## CTHT_0071250 Putative pre-mRNA splicing factor in Chaetomium thermophilum

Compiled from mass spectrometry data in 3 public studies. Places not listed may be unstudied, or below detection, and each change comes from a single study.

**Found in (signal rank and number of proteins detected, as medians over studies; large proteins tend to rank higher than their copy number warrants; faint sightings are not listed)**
* mycelium  no. 880 of 3700 (1 study)
* cultured cells  no. 1400 of 5000 (1 study)

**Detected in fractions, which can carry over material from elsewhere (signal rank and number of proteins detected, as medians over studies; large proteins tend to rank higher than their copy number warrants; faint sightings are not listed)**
* cultured cells, high-molecular-weight SEC fractions  no. 540 of 3000 (1 study)